**I79_012808 (Suprabasin) in Cricetulus griseus**

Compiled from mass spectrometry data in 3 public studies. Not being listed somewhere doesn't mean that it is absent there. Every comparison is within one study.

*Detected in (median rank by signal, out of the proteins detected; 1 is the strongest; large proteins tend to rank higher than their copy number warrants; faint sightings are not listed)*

  CHO-K1 cells: #1100 of 3700 (2 studies, 820 to 1400)

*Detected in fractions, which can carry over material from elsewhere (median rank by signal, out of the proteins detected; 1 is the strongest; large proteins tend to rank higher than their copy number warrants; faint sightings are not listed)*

  CHO-K1 cells, culture medium: #27 of 100 (1 study)

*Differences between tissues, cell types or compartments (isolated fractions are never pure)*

  Cricetulus griseus CHO-K1 cells; small extracellular vesicles vs soluble host cell protein, late death phase: 140-fold lower (n=2)